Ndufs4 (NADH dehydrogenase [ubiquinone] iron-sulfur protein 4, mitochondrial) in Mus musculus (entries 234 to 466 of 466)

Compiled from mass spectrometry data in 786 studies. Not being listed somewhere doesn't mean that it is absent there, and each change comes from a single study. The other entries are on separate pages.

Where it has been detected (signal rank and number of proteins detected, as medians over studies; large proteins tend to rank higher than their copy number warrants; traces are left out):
osteoclasts [rank 1800 of 3400 (1 study)]
embryonic stem cells [rank 2100 of 5000 (23 studies, middle half 1900 to 2500)]
spleen T cells [rank 1700 of 3300 (1 study)]
embryo [rank 2200 of 5400 (2 studies, 1800 to 2700)]
activated splenocytes [rank 2200 of 5000 (1 study)]
late 1-cell embryo [rank 2200 of 5200 (2 studies, 2200 to 2300)]
pancreatic epithelial cells [rank 2200 of 5400 (1 study)]
head [rank 2300 of 5800 (1 study)]
pancreatic ductal adenocarcinoma xenograft (Homo sapiens with Mus musculus) [rank 1600 of 2800 (1 study)]
B cells [rank 2400 of 6000 (3 studies, 1600 to 3200)]
muscle satellite cells [rank 1600 of 2700 (1 study)]
colon (Mus musculus with Citrobacter rodentium) [rank 2100 of 4700 (1 study)]
RAW264.7 cells [rank 2200 of 4900 (5 studies, 390 to 2400)]
preMegE bone marrow progenitors [rank 2000 of 4200 (1 study)]
lung fibroblasts [rank 2700 of 7100 (1 study)]
late 2-cell embryo [rank 2300 of 5200 (2 studies)]
spinal cord macrophages [rank 2900 of 8400 (1 study)]
MII oocytes [rank 2300 of 5200 (2 studies)]
full-grown oocytes [rank 1800 of 3200 (2 studies, 1200 to 2500)]
NCU10K cells [rank 2000 of 3600 (1 study)]
cortical neurons (Mus musculus with West Nile virus) [rank 2300 of 4800 (1 study)]
cytotoxic T cells [rank 2700 of 6600 (5 studies, 2100 to 3200)]
Ba/F3 cells [rank 2500 of 5300 (2 studies, 1700 to 3300)]
liver sinusoidal endothelial cells [rank 2700 of 6500 (1 study)]
bone marrow neutrophils [rank 2200 of 4100 (2 studies, 1700 to 2700)]
cortical thymic epithelial cells [rank 1900 of 2900 (1 study)]
MEF cells [rank 2500 of 5100 (1 study)]
fetal liver HSPCs [rank 2100 of 3800 (1 study)]
bone marrow-derived dendritic cells (Mus musculus with Murine coronavirus) [rank 1800 of 2600 (1 study)]
morula [rank 2300 of 4300 (2 studies, 1700 to 2800)]
cancer-associated fibroblasts [rank 2600 of 5500 (1 study)]
bone marrow-derived dendritic cells [rank 1800 of 2600 (1 study)]
gastruloids [rank 2500 of 5000 (1 study)]
ML-1 cells [rank 3000 of 7000 (1 study)]
retinal progenitor cells [rank 2500 of 4700 (1 study)]
spinal cord neural stem cells [rank 2600 of 5400 (1 study)]
bEnd.3 cells [rank 2600 of 5300 (2 studies, 2300 to 2900)]
embryo head [rank 3100 of 7400 (1 study)]
spermatocytes [rank 3000 of 7000 (1 study)]
blastocyst [rank 2400 of 4400 (3 studies, 2000 to 2600)]
bone marrow inflammatory monocytes [rank 3100 of 6700 (1 study)]
lung neutrophils [rank 2500 of 4200 (1 study)]
J774A.1 cells [rank 3000 of 5900 (1 study)]
lung tumor [rank 2800 of 5000 (2 studies, 2700 to 2900)]
MH22a cells [rank 3200 of 6300 (1 study)]
Y1 cells [rank 2400 of 3400 (1 study)]
midbrain [rank 2900 of 5100 (1 study)]
neocortex [rank 2900 of 5100 (1 study)]
CLU177 cells [rank 2600 of 4100 (1 study)]
T-cell blasts [rank 2700 of 4100 (1 study)]
reprogrammed hepatocytes [rank 2700 of 3800 (1 study)]
somites [rank 3800 of 7500 (1 study)]
pericytes [rank 3200 of 5000 (1 study)]
LM3 cells [rank 3500 of 5800 (1 study)]
Th2 cells [rank 3900 of 7200 (2 studies, 3000 to 4800)]
BMA3.1A7 cells [rank 3400 of 5500 (1 study)]
NIH-3T3 cells [rank 3900 of 6800 (2 studies, 3700 to 4100)]
mIMCD-3 cells [rank 3300 of 4700 (1 study)]
mammary xenograft tumor (Homo sapiens with Mus musculus) [rank 4400 of 8100 (1 study)]
posterior presomitic mesoderm [rank 4400 of 7400 (1 study)]
blood myeloid cells [rank 4100 of 6000 (1 study)]
anterior presomitic mesoderm [rank 4800 of 7500 (1 study)]

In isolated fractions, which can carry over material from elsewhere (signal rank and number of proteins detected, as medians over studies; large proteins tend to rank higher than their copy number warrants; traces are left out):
heart, membranes [rank 110 of 3800 (2 studies, 32 to 190)]
striatum, synaptosomes [rank 150 of 4300 (2 studies, 130 to 170)]
hippocampus, autophagic vesicles [rank 120 of 1800 (1 study)]
brain, mitochondrial-derived vesicles [rank 54 of 330 (1 study)]
hippocampus, synaptosomes [rank 220 of 4800 (5 studies, 170 to 840)]
skeletal muscle, mitochondria [rank 83 of 680 (2 studies, 71 to 95)]
kidney, nuclear extract [rank 280 of 7200 (1 study)]
inferior colliculus, synaptosome-enriched P2 fraction [rank 230 of 4700 (1 study)]
brain and spinal cord, myelin [rank 230 of 4400 (1 study)]
heart, mitochondria [rank 110 of 890 (15 studies, middle half 78 to 120)]
brain, mitochondria [rank 180 of 2400 (3 studies, 120 to 190)]
hippocampus, P2 membrane fraction [rank 210 of 2900 (1 study)]
primary hepatocytes, culture medium [rank 220 of 2900 (1 study)]
brown adipose tissue, mitochondria [rank 150 of 1100 (7 studies, 110 to 400)]
brown adipocytes, mitochondria [rank 270 of 3200 (1 study)]
heart, integral membranes [rank 160 of 1100 (1 study)]
liver, nuclear extract [rank 390 of 6500 (1 study)]
skeletal muscle, soluble fraction [rank 290 of 3100 (1 study)]
striatum, synaptic membranes [rank 290 of 2700 (2 studies, 280 to 290)]
brain, peptide fraction (molecular weight cut-off filtrate) [rank 140 of 630 (1 study)]
kidney, mitochondria [rank 190 of 1100 (2 studies, 180 to 210)]
skeletal muscle, myofibrillar fraction [rank 190 of 1100 (1 study)]
cerebral cortex, synaptic membranes [rank 220 of 1100 (1 study)]
cerebral cortex, synaptosomes [rank 540 of 6400 (2 studies, 300 to 770)]
retina photoreceptor segments, photoreceptor segments [rank 370 of 3000 (1 study)]
kidney tubular epithelial cells, mitochondria [rank 250 of 1400 (1 study)]
neocortex, polysomes [rank 310 of 2000 (1 study)]
liver, mitochondria [rank 320 of 2100 (6 studies, 280 to 570)]
brain microvessels, microvascular fragments [rank 690 of 9100 (1 study)]
brain, membranes [rank 340 of 2300 (2 studies, 240 to 440)]
cerebral cortex, synaptoneurosomes [rank 540 of 5500 (2 studies, 260 to 810)]
C2C12 cells, nucleus [rank 590 of 5800 (1 study)]
synaptosomes [rank 380 of 2300 (2 studies, 250 to 520)]
heart left ventricle, soluble fraction [rank 520 of 3800 (1 study)]
cortical neuron soma, soma [rank 630 of 5800 (1 study)]
striatum, synaptic mitochondria [rank 280 of 1000 (1 study)]
prostate dorsolateral lobe, extracellular matrix [rank 310 of 1200 (1 study)]
sciatic nerve, myelin [rank 300 of 1000 (1 study)]
brain, synaptosomes [rank 410 of 1800 (1 study)]
frontal cortex, synaptosomes [rank 530 of 3000 (1 study)]
lung, nuclear extract [rank 860 of 7400 (1 study)]
liver, membranes [rank 620 of 3500 (1 study)]
skeletal muscle, insoluble fraction [rank 460 of 1800 (1 study)]
kidney, integral membranes [rank 480 of 1700 (1 study)]
spinal cord, insoluble fraction [rank 710 of 3800 (1 study)]
brain, synaptic vesicles [rank 650 of 3100 (1 study)]
cortical neuron neurites, neurites [rank 830 of 4500 (1 study)]
liver, cytoplasm [rank 1000 of 6600 (1 study)]
iKras PDAC cells, OOPS organic phase [rank 660 of 2600 (1 study)]
forebrain, integral membranes [rank 570 of 1900 (1 study)]
heart, decellularized extracellular matrix [rank 660 of 2600 (1 study)]
embryonic stem cells, nucleus [rank 1200 of 6700 (1 study)]
cerebral cortex, cytosol [rank 1400 of 8200 (1 study)]
gastrocnemius muscle, soluble fraction [rank 1000 of 4300 (1 study)]
GT1-7 cells, mitochondria [rank 1000 of 3400 (1 study)]
C2C12 cells, cytoplasm [rank 1500 of 6900 (1 study)]
bone marrow, membranes [rank 1900 of 8500 (1 study)]
gonadal white adipocytes, culture medium [rank 1900 of 6900 (1 study)]

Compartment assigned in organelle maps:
mitochondrion [cortical neurons, kidney, liver, tibialis anterior muscle, E14TG2a cells, RAW264.7 cells]

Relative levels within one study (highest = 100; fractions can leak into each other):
heart mitochondria 100, kidney mitochondria 33, brown adipose tissue mitochondria 28, liver mitochondria 25
heart 100, skeletal muscle 64, kidney 63, telencephalon 53, down to spleen 35
kidney 100, brain 73, liver 49
kidney 100, lung 11, thymus 7, spleen 5
skeletal muscle 100, muscle-tendon junction 63, tendon 21
heart 100, kidney 38, skeletal muscle 31, liver 23, down to bone marrow 3
dorsal spinal cord 100, dorsal root ganglion 34, paw skin 22, sciatic nerve 19
fractions of neural stem cells: cytosol 100, whole 96, nucleus 47
fractions of 4T1 cells: motile vesicles 100, blebbisomes 40, 2800 g pellet 24, large extracellular vesicles 4

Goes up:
LPS + IL-4 stimulation vs naive [primary B cells from mouse lymph nodes, activated in culture]: 2.2-fold (n=3)
activated vs naive [primary B cells from mouse lymph nodes]: 1.9-fold (n=3)
LPS and IL-4 (24 h) vs naive [CD19+ B cells sorted from lymph nodes of adult C57BL/6 mice]: 1.8-fold (n=3)
anti-CD40 (40 h) vs naive [B cells purified from lymph nodes of adult C57BL/6 mice]: 1.9-fold (n=3)
anti-IgM (40 h) vs naive [B cells purified from lymph nodes of adult C57BL/6 mice]: 1.9-fold (n=3)
anti-IgM + anti-CD40 (40 h) vs naive [B cells purified from lymph nodes of adult C57BL/6 mice]: 1.5-fold (n=3)
mTOR inhibitor (5 days) vs normal E4.5 [single pre-implantation mouse embryos]: 1.6-fold (n=4)
4 weeks vs 1 week of age [brain of C57BL/6J mice]: 2.9-fold (n=9)
12 weeks high-fat diet vs chow diet, in wild type [brown adipose tissue of mice]: 1.4-fold (n=4)
Zbed6 knockout vs wild type [C2C12 mouse myoblast cells]: 2.4-fold
Beng50 vs untreated, wild-type cells [cultured mouse cells with wild-type ZNG1]: 2.7-fold (n=4)
CYLD-deficient vs wild-type, day 3 of reprogramming [mouse embryonic fibroblasts and early iPSC colonies during reprogramming with Yamanaka factors]: 1.8-fold (n=3)
CYLD-deficient vs wild-type, day 4 of reprogramming [mouse embryonic fibroblasts and early iPSC colonies during reprogramming with Yamanaka factors]: 1.6-fold (n=3)
2iL to serum/LIF for 1 day vs 2iL [mouse E14Tg2a embryonic stem cells]: 1.5-fold (n=3)
differentiated enterocyte-like state (Wnt inhibition with IWP-2) vs crypt-like state (Wnt stimulation with CHIR99021) [mini-gut organoids grown from mouse Lgr5+ intestinal stem cells in Matrigel]: 1.9-fold (n=3)
differentiated (Wnt inhibition, IWP-2) vs crypt-like (Wnt stimulation, CHIR99021) [mini-gut organoids grown in Matrigel from mouse Lgr5+ intestinal stem cells]: 1.9-fold (n=3)
Mycobacterium tuberculosis infection (MOI 5, 24 h) vs uninfected [J774.2 mouse macrophage cells]: 1.7-fold (n=3)
4 weeks vs 1 week of age [kidney of C57BL/6J mice]: 3.3-fold (n=10)
liver-specific Lonp1 knockout vs wild type [liver of mice]: 1.6-fold (n=3)
IgE and IL-4 vs untreated [cultured primary mouse mast cells]: 1.5-fold (n=4)
4F mini-oocytes (day 21) vs in vivo fully grown oocytes [oocyte-like cells (mini-oocytes) induced in culture from mouse embryonic stem cells vs fully grown oocytes collected from ovaries of mice]: 1.7-fold (n=3)
zygotene vs leptotene spermatocytes [sorted male germ cells from mouse testis]: 1.7-fold (n=3)
cold (5 °C) vs thermoneutral (30 °C), 3 weeks [subcutaneous white adipose tissue of male C57BL/6J mice]: 5.5-fold (n=5)
exercise training vs sedentary [triceps muscle of mice]: 1.5-fold (n=5)

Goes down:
germline Ucp1 knockout vs wild type [brown adipose tissue of adult mice]: 2.1-fold (n=8)
sorafenib vs DMSO [C2C12 mouse myotubes]: 2.1-fold (n=3)
CD3/CD28 stimulation for 48 h vs not stimulated, Foxk1 knockout [CD8+ T cells from wild-type mice]: 1.6-fold (n=4)
insulin glargine vs vehicle, in Atm knockout [cerebellum of adult mice]: 3-fold (n=3)
wild-type C. rodentium-attached cells (6 dpi) vs uninfected [EpCAM+ colonic epithelial cells sorted from distal colon of C57BL/6 mice]: 1.7-fold (n=3)
CRM12 C. rodentium-attached cells (6 dpi) vs uninfected [EpCAM+ colonic epithelial cells sorted from distal colon of C57BL/6 mice]: 1.4-fold (n=3)
ZNG1 mutant vs wild type, both with Beng50 [cultured mouse cells with mutant ZNG1 vs cultured mouse cells with wild-type ZNG1]: 2.2-fold (n=4)
Usp30 knockout vs wild type, IL-2 maintained [in vitro activated cytotoxic T lymphocytes from mouse, maintained in IL-2]: 2.4-fold (n=4)
Usp30 knockout vs wild type, both restimulated with anti-CD3 for 4.5 h [in vitro activated cytotoxic T lymphocytes from mouse, maintained in IL-2]: 2-fold (n=4)
Usp30 knockout vs wild type, both restimulated with anti-CD3 for 4.5 h plus cycloheximide [in vitro activated cytotoxic T lymphocytes from mouse, maintained in IL-2]: 2-fold (n=4)
day 3 vs day 0 of reprogramming, wild-type [mouse embryonic fibroblasts and early iPSC colonies during reprogramming with Yamanaka factors]: 2.6-fold (n=3)
day 3 vs day 0 of reprogramming, CYLD-deficient [mouse embryonic fibroblasts and early iPSC colonies during reprogramming with Yamanaka factors]: 1.8-fold (n=3)
48 h of epiblast-like cell induction vs untreated [mouse embryonic stem cells (E14TG2a) differentiated towards epiblast-like cells]: 1.5-fold (n=4)
serum/LIF steady state vs 2iL ground state [mouse E14Tg2a embryonic stem cells]: 1.9-fold (n=3)
2iL to serum/LIF for 7 days vs 2iL [mouse E14Tg2a embryonic stem cells]: 1.6-fold (n=3)
4 weeks high-fat diet then 4 weeks chow vs 8 weeks regular chow [epididymal visceral white adipose tissue of mice]: 1.7-fold (n=5)
72 h vs 0 h [mouse embryonic stem cell-derived gastruloids]: 1.5-fold (n=3)
medium from Atg7 knockout adipocytes vs medium from wild type adipocytes, both on high-fat diet [medium conditioned for 24 h by gonadal white adipose tissue adipocytes from high-fat-diet-fed mice]: 1.8-fold (n=4)
Clpp knockout vs wild type [heart mitochondria isolated from 17-week-old mice]: 2-fold (n=3)
Ssbp1 knockout vs control [ultrapure mitochondria isolated from hearts of 11-week-old mice]: 5.4-fold (n=5)
Ssbp1 knockout vs control [ultrapure mitochondria isolated from hearts of 17-week-old mice]: 9.7-fold (n=5)
heterozygous Chchd10 mutant knock-in vs wild type [heart tissue of mice]: 1.8-fold (n=4)
Polrmt knockout vs control [Percoll-purified mitochondria from hearts of mice]: 4.2-fold (n=9)
Tfam knockout vs control [Percoll-purified mitochondria from hearts of mice]: 7.8-fold (n=2)
Mterf4 knockout vs control [Percoll-purified mitochondria from hearts of mice]: 15-fold (n=4)
Lrpprc knockout vs control [Percoll-purified mitochondria from hearts of mice]: 2.2-fold (n=3); this study has 2 more such comparisons
Barth syndrome model vs wild type, both given solvent [heart tissue of mice]: 2.4-fold (n=3)
Taz knockout vs wild type, both on regular chow [heart of mice fed regular chow or nicotinamide riboside chow]: 4.5-fold (n=6)
Rbm20 P635L knock-in vs wild type [NP-40 soluble fraction of left ventricles of 14-17 week old mice]: 1.6-fold (n=6)
Rbm20 R636Q knock-in vs wild type [NP-40 soluble fraction of left ventricles of 14-17 week old mice]: 2.2-fold (n=6)
cardiomyocyte Rhot1/2 knockout vs control, at 4 weeks of age [left ventricular heart tissue of mice with cardiomyocyte-selective Rhot1/2 deletion or controls]: 1.6-fold (n=6)
day 4 neutrophils vs day 0 progenitors, control cells [neutrophils differentiated from mouse Hoxb8 cells for 4 days vs mouse Hoxb8 cell-derived progenitors, before differentiation]: 2.9-fold (n=3)
LPS (24 h) vs untreated, in wild type cells [immortalized adult-derived mouse microglial (IMG) cells]: 1.7-fold (n=3)
Pam3CSK4 priming then transfected Kdo2-lipid A vs untreated [immortalized bone-marrow-derived macrophages from mice]: 9.8-fold (n=3)
unilateral ureteral obstruction vs sham operation [kidney of adult mice]: 3.4-fold (n=5)
ethanol vs untreated, in wild-type cells [mouse kidney medullary (KM) cells]: quantified only in WT untreated (n=3)
DEN-induced tumor vs nontumor tissue of DEN-treated mice [mitochondria isolated from liver of adult C3H/HeJ mice]: 1.8-fold (n=9)
Fbxl4 knockout vs wild type [liver of 1-year-old mice]: 1.8-fold (n=3)
IMT vs vehicle, both on a chow diet [liver tissue of adult male C57BL/6N mice on a chow diet]: 2.4-fold (n=3)
IMT vs vehicle, both on a high-fat diet [liver tissue of adult male C57BL/6N mice on a high-fat diet]: 3.2-fold (n=3)
IMT vs vehicle, both on a chow diet [ultrapure mitochondria isolated from liver of adult male C57BL/6N mice on a chow diet]: 2.8-fold (n=3)
IMT vs vehicle, both on a high-fat diet [ultrapure mitochondria isolated from liver of adult male C57BL/6N mice on a high-fat diet]: 3-fold (n=3)
hepatocyte-specific Atg7 knockout vs control [cytoplasmic fraction of livers from 3-month-old C57BL/6 mice]: 1.5-fold
Neisseria OMVs (50 µg/mL, 24 h) vs PBS [mouse macrophages in culture]: 2.2-fold (n=3)
Ndufs4 knockout vs non-targeting control [allograft tumors of mouse melanoma cells grown in C57BL/6 mice]: 7.8-fold (n=4)
obese-mouse adipocyte EVs (ultracentrifugation) vs vehicle [SILAC heavy-labelled mouse MIN6 insulinoma cells]: 1.5-fold (n=4)
Mfn2 knockout vs control, at 8 weeks [YFP-high sorted Purkinje neurons of mice]: 1.7-fold (n=3)
LPS vs untreated, in ROSA control knockout cells [RAW264.7-Dox-Cas9 mouse macrophage cells with Cas9 induced by doxycycline]: 1.7-fold (n=3)
Pkp2 conditional knockout vs control [right ventricle of mice]: 2-fold (n=5)
CAG-TFAM overexpression vs control [skeletal muscle of C57BL/6N mice]: 3.8-fold (n=4)
homozygous R349P desmin knock-in vs wild type, type I fibers [laser-microdissected type I fibers of soleus and tibialis anterior muscle from mice]: 1.8-fold (n=3)
PolgA mtDNA mutator vs wild type, both sedentary [striatum of 30-week-old male mice]: 1.4-fold (n=4)
R6/2 vs non-carrier, both with astrocyte-targeted ZFP [striatum of mice]: 1.6-fold (n=3)
high-fat diet vs control diet [visceral white adipose tissue of adult male C57BL/6 mice]: 2.1-fold (n=6)
high-fat diet in low responders vs control diet [visceral white adipose tissue of adult male C57BL/6 mice]: 2-fold (n=6)

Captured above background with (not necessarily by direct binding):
SSBP1 antibody vs PABPC1 antibody [antibody-guided proximity-labeling pull-downs from mouse RAW264.7 macrophage cells]: 4.3-fold (n=3)

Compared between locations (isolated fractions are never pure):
MoVes vs large EVs [extracellular vesicles from mouse 4T1 breast cancer cells]: 20-fold higher (n=3)
abscess interface vs cortex, 10 days post infection [Mus musculus]: 10-fold lower (n=2)
MDVs vs parental mitochondria, PINK1 wild-type [Mus musculus brain]: 2.7-fold higher (n=3)
MDVs vs parental mitochondria, PINK1 knockout [Mus musculus brain]: 3.2-fold higher (n=3)
GFP-positive interneurons vs GFP-negative cells, both sham [Mus musculus]: 1.5-fold lower (n=6)
dorsal spinal cord vs dorsal root ganglia [Mus musculus]: 3-fold higher (n=6)
heart vs brown adipose tissue [Mus musculus mitochondria]: 3.9-fold higher (n=5)
heart vs skeletal muscle [Mus musculus]: 1.6-fold higher (n=4)
kidney vs brain [Mus musculus]: 1.5-fold higher (n=2)
kidney vs liver, ZT7 [Mus musculus nuclear extract]: 4.7-fold higher (n=3)
abscess vs cortex, 4 days post infection [Mus musculus]: 3.2-fold lower (n=3)
abscess vs cortex, 10 days post infection [Mus musculus]: 8.2-fold lower (n=2)
liver vs heart [Mus musculus mitochondria]: 4.1-fold lower (n=5)
liver vs kidney [Mus musculus]: 1.3-fold lower (n=4)
liver vs brain [Mus musculus]: 1.5-fold lower (n=2)
lung vs kidney [Mus musculus]: 8.9-fold lower (n=3)
lung vs liver, ZT7 [Mus musculus nuclear extract]: 2.4-fold higher (n=3)
nucleus vs whole cell input [mouse neural stem cells]: 2-fold lower (n=4)
nucleus vs cytosol [mouse neural stem cells]: 2-fold lower (n=4)
outer nuclear layer vs photoreceptor segments, in control mice [Mus musculus]: 8.6-fold lower (n=6)
right atrium vs right ventricle [heart tissue of mice]: 2.5-fold lower (n=3)
tendon vs central muscle [soleus muscle of mice, dissected into parts]: 4.8-fold lower (n=4)
tendon vs muscle-tendon junction [soleus muscle of mice, dissected into parts]: 3.1-fold lower (n=4)